Tb927.3.3190 (Serine/threonine-protein kinase NEK7, putative) in Trypanosoma brucei

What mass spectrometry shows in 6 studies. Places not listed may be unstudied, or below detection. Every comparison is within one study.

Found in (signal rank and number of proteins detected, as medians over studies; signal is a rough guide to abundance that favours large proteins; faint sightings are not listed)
  bloodstream form  rank 470 of 3900 (1 study)
  cultured cells  rank 460 of 3700 (4 studies, 300 to 760)

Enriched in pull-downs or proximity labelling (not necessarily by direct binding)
  streptavidin pull-downs from Trypanosoma brucei bloodstream forms; CARP3-BirA* proximity labelling vs control: 10x (n=3)
  streptavidin pull-downs from soluble fraction of Trypanosoma brucei procyclic cells; Y14-TurboID pull-down vs parental control: quantified only in Y14 (n=2)